## fl(2)d (Pre-mRNA-splicing regulator female-lethal(2)D) in Drosophila melanogaster

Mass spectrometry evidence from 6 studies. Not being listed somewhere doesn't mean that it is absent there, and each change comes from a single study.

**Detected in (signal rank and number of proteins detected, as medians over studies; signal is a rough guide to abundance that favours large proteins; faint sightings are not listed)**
- S2R+ cells; no. 1900 of 4200 (1 study)

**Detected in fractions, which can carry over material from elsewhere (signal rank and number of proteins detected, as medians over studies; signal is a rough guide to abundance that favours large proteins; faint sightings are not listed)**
- embryo, nuclear matrix; no. 260 of 1300 (1 study)
- embryo, nucleus; no. 630 of 3600 (1 study)
- L2-4 cells, final pellet; no. 720 of 3300 (1 study)
- Kc167 cells, nucleus; no. 1000 of 3600 (1 study)

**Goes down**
- Virilizer knockdown vs lacZ control knockdown, in Drosophila S2R+ cells: 5× (n=4)

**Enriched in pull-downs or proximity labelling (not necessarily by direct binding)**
- UV crosslinked vs non-crosslinked, in oligo-dT polyA+ RNA pull-downs from Drosophila S2 cells: quantified only in UV (n=3)
- Myc-GFP-Hakai long pull-down vs Myc-GFP alone, in GFP-trap pull-downs from Drosophila S2R+ cells: quantified only in Hakai long (n=2)
- Myc-GFP-Hakai short pull-down vs Myc-GFP alone, in GFP-trap pull-downs from Drosophila S2R+ cells: quantified only in Hakai short (n=2)